== At5g24490 (30S ribosomal protein) in Arabidopsis thaliana [AT5G24490] ==

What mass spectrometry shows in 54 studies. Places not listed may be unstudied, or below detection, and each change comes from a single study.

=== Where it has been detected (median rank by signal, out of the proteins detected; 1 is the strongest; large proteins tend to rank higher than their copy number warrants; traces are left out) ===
* whole plant | rank 680 of 4600 (5 studies, 490 to 2100)
* seedling | rank 690 of 3800 (15 studies, middle half 500 to 940)
* leaf | rank 540 of 2300 (14 studies, middle half 390 to 800)
* rosette | rank 660 of 2500 (5 studies, 180 to 850)
* seedling (Arabidopsis thaliana with Actinacidiphila bryophytorum) | rank 640 of 2400 (1 study)
* seedling (Arabidopsis thaliana with Actinacidiphila cocklensis) | rank 680 of 2400 (1 study)
* shoot | rank 1000 of 4800 (4 studies, 540 to 3500)
* seed | rank 1500 of 4600 (2 studies, 810 to 2300)
* leaf epidermis | rank 1500 of 3700 (1 study)
* leaf epidermis (Arabidopsis thaliana with Fusarium graminearum) | rank 1600 of 3600 (1 study)
* dry seed | rank 1700 of 2800 (1 study)
* mature pollen | rank 2100 of 3700 (1 study)
* cell suspension culture | rank 2500 of 4800 (1 study)

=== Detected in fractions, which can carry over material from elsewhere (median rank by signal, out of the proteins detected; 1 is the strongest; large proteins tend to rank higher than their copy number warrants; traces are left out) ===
* leaf, membranes | rank 66 of 1500 (1 study)
* shoot, thylakoids | rank 730 of 2600 (1 study)

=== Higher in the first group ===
* seeds of Arabidopsis thaliana Col-0 | 48 h vs 26 h after imbibition | 7.9× (n=3)
* seeds of Arabidopsis thaliana accession Col-0 | imbibed (48 h) vs after-ripened seeds, monosomal fraction | 4.5× (n=3)
* seeds of Arabidopsis thaliana accession Cvi-0 | imbibed (48 h) vs after-ripened seeds, monosomal fraction | 2.8× (n=3)
* whole seedlings of Arabidopsis thaliana Col-0 grown 3 days in the dark | 8 h white light vs 0 h (etiolated) | 1.8× (n=3)
* whole seedlings of Arabidopsis thaliana Col-0 grown 3 days in the dark | 12 h white light vs 0 h (etiolated) | 1.6× (n=3)
* whole seedlings of Arabidopsis thaliana Col-0 grown 3 days in the dark | 24 h white light vs 0 h (etiolated) | 2.4× (n=3)
* whole seedlings of Arabidopsis thaliana Col-0 grown 3 days in the dark | 72 h white light vs 0 h (etiolated) | 4.5× (n=3)
* whole seedlings of Arabidopsis thaliana Col-0 grown 3 days in the dark | 96 h white light vs 0 h (etiolated) | 4.4× (n=3)
* axenic Arabidopsis thaliana seedlings grown in vitro for 24 days | chs5 mutant vs Col-0 wild type, both mock-inoculated | 1.9× (n=3)
* Arabidopsis thaliana cell suspension cultures | light-grown vs dark-grown | 1.7× (n=4)
* Arabidopsis thaliana Col-0 plants | carbon starvation vs control with carbon | 3.2× (n=4)
* Arabidopsis thaliana plants | carbon starvation vs control with carbon, in atg5 knockout | 1.9× (n=4)
* Arabidopsis thaliana plants | carbon starvation vs control with carbon, in atg7 knockout | 2.3× (n=4)
* Arabidopsis thaliana plants | carbon starvation vs control with carbon, in atg8 nine-gene mutant | 5.3× (n=4)

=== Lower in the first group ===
* apoplastic cell wall-associated proteins extracted with CaCl2 from rosettes of Arabidopsis thaliana accession Col-0 | cold acclimation vs non-acclimated | 1.6× (n=4)
* seedlings of Arabidopsis thaliana Col-0 | gun1-101 clpc1 double mutant (20 days) vs wild type (11 days) | 1.5× (n=3)
* rof1 rof2 double mutant Arabidopsis thaliana seedlings vs wild-type Arabidopsis thaliana seedlings | rof1 rof2 double mutant vs wild type, both at 22 °C | 1.8× (n=3)
* 12-day-old Arabidopsis thaliana seedlings | snap33-1 mutant vs wild type | 1.5× (n=3)
* 6-day-old Arabidopsis thaliana Col-0 seedlings | lincomycin vs untreated, in Col-0 | quantified only in Col-0 control (n=3)
* 6-day-old Arabidopsis thaliana gun1-102 mutant seedlings | lincomycin vs untreated, in gun1-102 mutant | quantified only in gun1 control (n=3)
* shoots of 14-day-old Arabidopsis thaliana seedlings grown on MS Gelzan plates | proUBQ10::sfGFP-MfnG (OMY-producing) vs wild type | 2× (n=3)
* Arabidopsis thaliana Col-0 plants | nitrogen starvation vs control with nitrogen | 2.6× (n=4)
* Arabidopsis thaliana plants | nitrogen starvation vs control with nitrogen, in atg5 knockout | 8× (n=4)
* Arabidopsis thaliana plants | nitrogen starvation vs control with nitrogen, in atg7 knockout | 8.9× (n=4)
* Arabidopsis thaliana plants | nitrogen starvation vs control with nitrogen, in atg8 nine-gene mutant | 4.2× (n=4)

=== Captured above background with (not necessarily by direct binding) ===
* streptavidin pull-downs from Arabidopsis thaliana seedlings expressing RGA-TurboID vs streptavidin pull-downs from Arabidopsis thaliana seedlings expressing GFP-TurboID | RGA-TurboID pull-down vs GFP-TurboID control | 2.4× (n=3)
* streptavidin pull-downs from 7-day-old Arabidopsis thaliana seedlings expressing TurboID-Venus-ROP6 vs streptavidin pull-downs from 7-day-old Arabidopsis thaliana seedlings expressing TurboID-YFP | TurboID-ROP6 pull-down vs TurboID-YFP alone, both mock-treated | 5.5× (n=3)
* streptavidin pull-downs from 7-day-old Arabidopsis thaliana seedlings expressing TurboID-Venus-ROP6 vs streptavidin pull-downs from 7-day-old Arabidopsis thaliana seedlings expressing TurboID-YFP | TurboID-ROP6 pull-down vs TurboID-YFP alone, both IAA-treated | 3.5× (n=3)